## MGAL_10B047439 Nucleolin in Mytilus galloprovincialis

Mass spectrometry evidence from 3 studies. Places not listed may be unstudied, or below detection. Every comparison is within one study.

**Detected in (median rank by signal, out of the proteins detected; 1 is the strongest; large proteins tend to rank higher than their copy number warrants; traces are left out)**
* gill — #94 of 3600 (1 study)
* hemocytes — #110 of 1100 (1 study)
* oocytes — #270 of 2700 (1 study)